PS O-16:0_22:6

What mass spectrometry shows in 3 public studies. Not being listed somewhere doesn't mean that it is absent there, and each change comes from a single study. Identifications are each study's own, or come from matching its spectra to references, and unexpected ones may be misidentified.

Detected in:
* heart (Mus musculus); 1 study
* testis (Mus musculus); 1 study
* basal ganglia (Mus musculus); 1 study
* cerebellum (Mus musculus); 1 study
* cerebral cortex (Mus musculus); 1 study
* hippocampus (Mus musculus); 1 study
* hypothalamus (Mus musculus); 1 study
* medulla (Mus musculus); 1 study
* midbrain (Mus musculus); 1 study
* olfactory bulb (Mus musculus); 1 study
* pons (Mus musculus); 1 study
* thalamus (Mus musculus); 1 study

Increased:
* testis of 8-10 week old male C57BL/6J mice; Fads2 knockout vs wild type: 2.4x (n=3)

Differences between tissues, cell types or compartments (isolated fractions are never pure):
* Mus musculus; cerebellum vs cerebral cortex, both 16 weeks old: 2.2x lower (n=16)